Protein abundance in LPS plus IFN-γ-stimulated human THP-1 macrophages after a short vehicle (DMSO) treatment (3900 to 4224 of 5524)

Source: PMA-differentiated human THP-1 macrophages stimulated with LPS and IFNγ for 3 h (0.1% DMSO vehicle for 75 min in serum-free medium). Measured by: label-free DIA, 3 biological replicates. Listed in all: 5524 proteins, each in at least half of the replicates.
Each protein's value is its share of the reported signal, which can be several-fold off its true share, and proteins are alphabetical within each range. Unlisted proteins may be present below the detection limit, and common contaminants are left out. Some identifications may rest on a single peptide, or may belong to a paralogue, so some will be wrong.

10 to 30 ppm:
ACOT11 (Acyl-coenzyme A thioesterase 11); ADGRL2 (Adhesion G protein-coupled receptor L2); AGPAT2 (1-acyl-sn-glycerol-3-phosphate acyltransferase beta); ANAPC2 (Anaphase-promoting complex subunit 2); ANAPC7 (Anaphase-promoting complex subunit 7); ARFGEF2 (Brefeldin A-inhibited guanine nucleotide-exchange protein 2); ARHGAP31 (Rho GTPase-activating protein 31); ARHGEF18 (Rho guanine nucleotide exchange factor 18); ARL14EP (ARL14 effector protein); ATG2B (Autophagy-related protein 2 homolog B); ATP8B4 (Probable phospholipid-transporting ATPase IM); B3GLCT (Beta-1,3-glucosyltransferase); BRF1 (Transcription factor IIIB 90 kDa subunit); BRPF1 (Peregrin); BTAF1 (TATA-binding protein-associated factor 172); C5orf22 (UPF0489 protein C5orf22); CAMK2G (Calcium/calmodulin-dependent protein kinase type II subunit gamma); CARD19 (Caspase recruitment domain-containing protein 19); CCDC127 (Coiled-coil domain-containing protein 127); CDK12 (Cyclin-dependent kinase 12); CENPF (Centromere protein F); CFLAR (CASP8 and FADD-like apoptosis regulator); CHKB (Choline/ethanolamine kinase); CHLSN (Protein cholesin).
CIB1 (Calcium and integrin-binding protein 1); CMSS1 (Protein CMSS1); CNOT11 (CCR4-NOT transcription complex subunit 11); COA1 (Cytochrome c oxidase assembly factor 1 homolog); COMMD8 (COMM domain-containing protein 8); COQ8B (Atypical kinase COQ8B, mitochondrial); CRTC2 (CREB-regulated transcription coactivator 2); CTDP1 (RNA polymerase II subunit A C-terminal domain phosphatase); CYP2S1 (Cytochrome P450 2S1); DAD1 (Dolichyl-diphosphooligosaccharide--protein glycosyltransferase subunit DAD1); DBN1 (Drebrin); DCAF5 (DDB1- and CUL4-associated factor 5); DHPS (Deoxyhypusine synthase); DMAC2 (Distal membrane-arm assembly complex protein 2); DNAJB12 (DnaJ homolog subfamily B member 12); DNAJC21 (DnaJ homolog subfamily C member 21); DPY19L4 (Probable C-mannosyltransferase DPY19L4); DPYD (Dihydropyrimidine dehydrogenase [NADP(+)]); DTNA (Dystrobrevin alpha); EFR3A (Protein EFR3 homolog A); EIF2D (Eukaryotic translation initiation factor 2D); ENGASE (Cytosolic endo-beta-N-acetylglucosaminidase); EZH2 (Histone-lysine N-methyltransferase EZH2); FAHD2A (Oxaloacetate tautomerase FAHD2A, mitochondrial).
FBXO22 (F-box only protein 22); FKBP14 (Peptidyl-prolyl cis-trans isomerase FKBP14); FSAF1 (40S small subunit processome assembly factor 1); FXR2 (RNA-binding protein FXR2); GALC (Galactocerebrosidase); GALNS (N-acetylgalactosamine-6-sulfatase); GINS3 (DNA replication complex GINS protein PSF3); GPATCH4 (G patch domain-containing protein 4); GPR108 (Protein GPR108); HAPLN3 (Hyaluronan and proteoglycan link protein 3); HCCS (Holocytochrome c-type synthase); ICAM3 (Intercellular adhesion molecule 3); IMPACT (Protein IMPACT); INTS10 (Integrator complex subunit 10); INTS6 (Integrator complex subunit 6); ITFG1 (T-cell immunomodulatory protein); ITPR3 (Inositol 1,4,5-trisphosphate-gated calcium channel ITPR3); KBTBD11 (Kelch repeat and BTB domain-containing protein 11); KDSR (3-ketodihydrosphingosine reductase); KHDC4 (KH homology domain-containing protein 4); LAMP3 (Lysosome-associated membrane glycoprotein 3); LPCAT3 (Lysophospholipid acyltransferase 5); MACO1 (Macoilin); MAPK9 (Mitogen-activated protein kinase 9).
MAX (Protein max); MNAT1 (CDK-activating kinase assembly factor MAT1); MORF4L1 (Mortality factor 4-like protein 1); MRPL34 (Large ribosomal subunit protein bL34m); MTMR10 (Myotubularin-related protein 10); MTRR (Methionine synthase reductase); MYADM (Myeloid-associated differentiation marker); MYL6B (Myosin light chain 6B); NADSYN1 (Glutamine-dependent NAD(+) synthetase); NBEAL2 (Neurobeachin-like protein 2); NCDN (Neurochondrin); NCKIPSD (NCK-interacting protein with SH3 domain); NCOA2 (Nuclear receptor coactivator 2); NDUFAF1 (Complex I intermediate-associated protein 30, mitochondrial); NFXL1 (NF-X1-type zinc finger protein NFXL1); NOL12 (Nucleolar protein 12); NOL8 (Nucleolar protein 8); OARD1 (ADP-ribose glycohydrolase OARD1); ORC3 (Origin recognition complex subunit 3); OSBPL3 (Oxysterol-binding protein-related protein 3); PELO (Protein pelota homolog); PGS1 (CDP-diacylglycerol--glycerol-3-phosphate 3-phosphatidyltransferase, mitochondrial); PINX1 (PIN2/TERF1-interacting telomerase inhibitor 1); PLA2G4C (Cytosolic phospholipase A2 gamma).
PLAU (Urokinase-type plasminogen activator); PLD4 (5'-3' exonuclease PLD4); PLXDC2 (Plexin domain-containing protein 2); POLR3A (DNA-directed RNA polymerase III subunit RPC1); POMK (Protein O-mannose kinase); PPFIBP1 (Liprin-beta-1); PPP6R2 (Serine/threonine-protein phosphatase 6 regulatory subunit 2); PRCC (Proline-rich protein PRCC); PRKCI (Protein kinase C iota type); PRMT3 (Protein arginine N-methyltransferase 3); PTPN9 (Tyrosine-protein phosphatase non-receptor type 9); RAB33B (Ras-related protein Rab-33B); RAB39A (Ras-related protein Rab-39A); RABEPK (Rab9 effector protein with kelch motifs); RACGAP1 (Rac GTPase-activating protein 1); RANBP9 (Ran-binding protein 9); RASAL2 (Ras GTPase-activating protein nGAP); RASSF4 (Ras association domain-containing protein 4); RBKS (Ribokinase); RILPL2 (RILP-like protein 2); RINT1 (RAD50-interacting protein 1); RMC1 (Regulator of MON1-CCZ1 complex); RND3 (Rho-related GTP-binding protein RhoE); RPP25 (Ribonuclease P protein subunit p25).
RSBN1L (Lysine-specific demethylase RSBN1L); RTF2 (Replication termination factor 2); RXRA (Retinoic acid receptor RXR-alpha); SEPTIN10 (Septin-10); SH2D4A (SH2 domain-containing protein 4A); SH3BP5L (SH3 domain-binding protein 5-like); SIGLEC9 (Sialic acid-binding Ig-like lectin 9); SLC12A6 (Solute carrier family 12 member 6); SLC25A12 (Electrogenic aspartate/glutamate antiporter SLC25A12, mitochondrial); SLC25A15 (Mitochondrial ornithine transporter 1); SLC30A5 (Proton-coupled zinc antiporter SLC30A5); SLC35A4 (SLC35A4 upstream open reading frame protein); SLC7A1 (High affinity cationic amino acid transporter 1); SLC9A6 (Sodium/hydrogen exchanger 6); SNX11 (Sorting nexin-11); SPRYD7 (SPRY domain-containing protein 7); SPTLC2 (Serine palmitoyltransferase 2); SRCAP (Helicase SRCAP); STAM (Signal transducing adapter molecule 1); STK38L (Serine/threonine-protein kinase 38-like); SUMF1 (Formylglycine-generating enzyme); SYNRG (Synergin gamma); SZT2 (KICSTOR complex protein SZT2); TBP (TATA-box-binding protein).
TEFM (Transcription elongation factor, mitochondrial); TELO2 (Telomere length regulation protein TEL2 homolog); TMEM126B (Complex I assembly factor TMEM126B, mitochondrial); TMEM201 (Transmembrane protein 201); TMEM209 (Transmembrane protein 209); TMEM222 (Transmembrane protein 222); TMEM65 (Transmembrane protein 65); TPK1 (Thiamine pyrophosphokinase 1); TREM2 (Triggering receptor expressed on myeloid cells 2); TRIP13 (Pachytene checkpoint protein 2 homolog); TRIQK (Triple QxxK/R motif-containing protein); TTC27 (Tetratricopeptide repeat protein 27); TTF2 (Transcription termination factor 2); TTYH3 (Protein tweety homolog 3); TUT1 (Speckle targeted PIP5K1A-regulated poly(A) polymerase); TUT7 (Terminal uridylyltransferase 7); TXLNB (Beta-taxilin); UBL7 (Ubiquitin-like protein 7); UHRF2 (E3 ubiquitin-protein ligase UHRF2); UNC119 (Protein unc-119 homolog A); UNC13D (Protein unc-13 homolog D); VPS53 (Vacuolar protein sorting-associated protein 53 homolog); WDR59 (GATOR2 complex protein WDR59); XRN1 (5'-3' exoribonuclease 1).
YIPF1 (Protein YIPF1); ZBTB7B (Zinc finger and BTB domain-containing protein 7B); ZFYVE16 (Zinc finger FYVE domain-containing protein 16); ZFYVE19 (Abscission/NoCut checkpoint regulator); ZMAT2 (Zinc finger matrin-type protein 2); ZMIZ1 (Zinc finger MIZ domain-containing protein 1); ZMYM2 (Zinc finger MYM-type protein 2); ZNF281 (Zinc finger protein 281); ZNF346 (Zinc finger protein 346); ZNF516 (Zinc finger protein 516).

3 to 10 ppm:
AACS (Acetoacetyl-CoA synthetase); AAR2 (Protein AAR2 homolog); ADD1 (Alpha-adducin); ANAPC5 (Anaphase-promoting complex subunit 5); AP3M2 (AP-3 complex subunit mu-2); AP4S1 (AP-4 complex subunit sigma-1); ASAP2 (Arf-GAP with SH3 domain, ANK repeat and PH domain-containing protein 2); ASF1A (Histone chaperone ASF1A); ATP5MK (ATP synthase F(0) complex subunit k, mitochondrial); ATXN3 (Ataxin-3).
BAG4 (BAG family molecular chaperone regulator 4); BAZ2A (Bromodomain adjacent to zinc finger domain protein 2A); BRD1 (Bromodomain-containing protein 1); BTN2A1 (Butyrophilin subfamily 2 member A1); C6orf89 (Bombesin receptor-activated protein C6orf89); CAMKK2 (Calcium/calmodulin-dependent protein kinase kinase 2); CCNT2 (Cyclin-T2); CDKN2AIPNL (CDKN2AIP N-terminal-like protein); CHD1L (Chromodomain-helicase-DNA-binding protein 1-like); CNOT4 (CCR4-NOT transcription complex subunit 4).
CORO2A (Coronin-2A); DHX16 (Pre-mRNA-splicing factor ATP-dependent RNA helicase DHX16); DHX37 (Probable ATP-dependent RNA helicase DHX37); DIP2B (Disco-interacting protein 2 homolog B); DIS3L2 (DIS3-like exonuclease 2); DLG1 (Disks large homolog 1); DNAJC16 (DnaJ homolog subfamily C member 16); ECI2 (Enoyl-CoA delta isomerase 2); ECSIT (Evolutionarily conserved signaling intermediate in Toll pathway, mitochondrial); ENPP4 (Bis(5'-adenosyl)-triphosphatase ENPP4).
EXOC7 (Exocyst complex component 7); FBXO30 (F-box only protein 30); FLI1 (Friend leukemia integration 1 transcription factor); FYCO1 (FYVE and coiled-coil domain-containing protein 1); GALK2 (N-acetylgalactosamine kinase); GALNT6 (Polypeptide N-acetylgalactosaminyltransferase 6); GMPR2 (GMP reductase 2); GNPDA2 (Glucosamine-6-phosphate deaminase 2); GOLM2 (Protein GOLM2); GPN3 (GPN-loop GTPase 3).
GPR107 (Protein GPR107); GRK6 (G protein-coupled receptor kinase 6); HAUS1 (HAUS augmin-like complex subunit 1); HDDC3 (Guanosine-3',5'-bis(diphosphate) 3'-pyrophosphohydrolase MESH1); HELZ (Probable helicase with zinc finger domain); HMGA2 (High mobility group protein HMGI-C); HSDL1 (Inactive hydroxysteroid dehydrogenase-like protein 1); IGF2BP3 (Insulin-like growth factor 2 mRNA-binding protein 3); INCENP (Inner centromere protein); IPO11 (Importin-11).
IRAG2 (Inositol 1,4,5-triphosphate receptor associated 2); IRF2BPL (Probable E3 ubiquitin-protein ligase IRF2BPL); JMJD1C (Probable JmjC domain-containing histone demethylation protein 2C); KANK2 (KN motif and ankyrin repeat domain-containing protein 2); KCNN4 (Intermediate conductance calcium-activated potassium channel protein 4); KIF14 (Kinesin-like protein KIF14); KIF18B (Kinesin-like protein KIF18B); LIMK1 (LIM domain kinase 1); LIN7A (Protein lin-7 homolog A); LRRC8A (Volume-regulated anion channel subunit LRRC8A).
LTN1 (E3 ubiquitin-protein ligase listerin); LZTFL1 (Leucine zipper transcription factor-like protein 1); MALT1 (Mucosa-associated lymphoid tissue lymphoma translocation protein 1); MAN2B2 (Epididymis-specific alpha-mannosidase); MCMBP (Mini-chromosome maintenance complex-binding protein); MED10 (Mediator of RNA polymerase II transcription subunit 10); MLLT1 (Protein ENL); MTARC1 (Mitochondrial amidoxime-reducing component 1); MTM1 (Myotubularin); MTMR12 (Myotubularin-related protein 12).
MYH10 (Myosin-10); NAA20 (N-alpha-acetyltransferase 20); NAA30 (N-alpha-acetyltransferase 30); NAF1 (H/ACA ribonucleoprotein complex non-core subunit NAF1); NCBP3 (Nuclear cap-binding protein subunit 3); NEK6 (Serine/threonine-protein kinase Nek6); NLRC4 (NLR family CARD domain-containing protein 4); NUDT14 (Uridine diphosphate glucose pyrophosphatase NUDT14); PBRM1 (Protein polybromo-1); PIP4P2 (Type 2 phosphatidylinositol 4,5-bisphosphate 4-phosphatase).
PIP5K1C (Phosphatidylinositol 4-phosphate 5-kinase type-1 gamma); PKN2 (Serine/threonine-protein kinase N2); PLBD2 (Putative phospholipase B-like 2); PLK1 (Serine/threonine-protein kinase PLK1); POGK (Pogo transposable element with KRAB domain); POLR2D (DNA-directed RNA polymerase II subunit RPB4); POMGNT1 (Protein O-linked-mannose beta-1,2-N-acetylglucosaminyltransferase 1); PPCDC (Phosphopantothenoylcysteine decarboxylase); PREPL (Prolyl endopeptidase-like); PRORP (Mitochondrial ribonuclease P catalytic subunit).
PTCD1 (Pentatricopeptide repeat-containing protein 1, mitochondrial); PTDSS2 (Phosphatidylserine synthase 2); R3HDM1 (R3H domain-containing protein 1); RAB5IF (GEL complex subunit OPTI); RABEP1 (Rab GTPase-binding effector protein 1); RAPGEF1 (Rap guanine nucleotide exchange factor 1); RDH10 (Retinol dehydrogenase 10); RFX1 (MHC class II regulatory factor RFX1); RIOX2 (Ribosomal oxygenase 2); SEC23A (Protein transport protein Sec23A).
SEPSECS (O-phosphoseryl-tRNA(Sec) selenium transferase); SERINC1 (Serine incorporator 1); SERPINB9 (Serpin B9); SETD1A (Histone-lysine N-methyltransferase SETD1A); SFSWAP (Splicing factor, suppressor of white-apricot homolog); SGF29 (SAGA-associated factor 29); SH2B2 (SH2B adapter protein 2); SLC27A1 (Long-chain fatty acid transport protein 1); SMAD4 (Mothers against decapentaplegic homolog 4); SMARCD1 (SWI/SNF-related matrix-associated actin-dependent regulator of chromatin subfamily D member 1).
SMG5 (Nonsense-mediated mRNA decay factor SMG5); SPAST (Spastin); STEAP4 (Metalloreductase STEAP4); STK11IP (Serine/threonine-protein kinase 11-interacting protein); STXBP1 (Syntaxin-binding protein 1); SUGP1 (SURP and G-patch domain-containing protein 1); SULT1B1 (Sulfotransferase 1B1); SYF2 (Pre-mRNA-splicing factor SYF2); SYNJ2 (Synaptojanin-2); TAB2 (TGF-beta-activated kinase 1 and MAP3K7-binding protein 2).
TAOK1 (Serine/threonine-protein kinase TAO1); TBC1D1 (TBC1 domain family member 1); TENT5A (Terminal nucleotidyltransferase 5A); TLR8 (Toll-like receptor 8); TMEM106B (Transmembrane protein 106B); TMEM87A (Transmembrane protein 87A); TNFSF10 (Tumor necrosis factor ligand superfamily member 10); TPRN (Taperin); TRAF6 (TNF receptor-associated factor 6); TRIM24 (Transcription intermediary factor 1-alpha).
TRIM56 (E3 ubiquitin-protein ligase TRIM56); TRPV2 (Transient receptor potential cation channel subfamily V member 2); UBAC2 (Ubiquitin-associated domain-containing protein 2); UBE2B (Ubiquitin-conjugating enzyme E2 B); UFSP2 (Ufm1-specific protease 2); URB1 (Nucleolar pre-ribosomal-associated protein 1); USP33 (Ubiquitin carboxyl-terminal hydrolase 33); WAC (WW domain-containing adapter protein with coiled-coil); WDR55 (WD repeat-containing protein 55); XPR1 (Solute carrier family 53 member 1).
ZCRB1 (Zinc finger CCHC-type and RNA-binding motif-containing protein 1); ZMYM3 (Zinc finger MYM-type protein 3); ZMYND8 (MYND-type zinc finger-containing chromatin reader ZMYND8); ZNF148 (Zinc finger protein 148); ZNF644 (Zinc finger protein 644); ZNF687 (Zinc finger protein 687); ZNF787 (Zinc finger protein 787).